SAUSA300_1797 Uncharacterized protein in Staphylococcus aureus

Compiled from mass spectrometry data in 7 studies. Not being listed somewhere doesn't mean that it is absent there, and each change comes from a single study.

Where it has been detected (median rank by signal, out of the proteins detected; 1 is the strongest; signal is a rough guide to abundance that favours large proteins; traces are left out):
- cultured cells — no. 380 of 1400 (6 studies, 110 to 1100)

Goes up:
- 500 µM 2,2-dipyridyl (6 h) vs untreated, in Staphylococcus aureus USA300 LAC wild-type cells grown in TSB: 2× (n=3)
- cefazolin (16 µg/mL) vs untreated, in Staphylococcus aureus USA300 JE2 cultures in BHI broth: 2.1× (n=3)

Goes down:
- xdrA mutant vs wild type, mid-exponential phase (5 h), in secreted proteins (TCA-precipitated culture supernatant) of Staphylococcus aureus USA300 LAC grown in TSB for 5 h: quantified only in WT 5 h (n=3)
- 6 µM L15 (5 h) vs DMSO, in Staphylococcus aureus USA300 Lac (JE2) cells: 5× (n=4)
- 6 h vs 3 h of growth, in cells of Staphylococcus aureus USA300 LAC grown in TSB: 5.2× (n=4)
- 16 h vs 3 h of growth, in cells of Staphylococcus aureus USA300 LAC grown in TSB: 23× (n=4)
- 16 h vs 3 h of growth, in secreted proteins from Staphylococcus aureus USA300 LAC cultures grown in TSB: 5.9× (n=4)
- growth on bovine serum vs growth on BHI, in Staphylococcus aureus JE2 (MRSA) cultures grown on agar: 7.7× (n=5)
- growth in milk vs growth on BHI, in Staphylococcus aureus JE2 (MRSA) cultures grown on agar: 6.2× (n=5)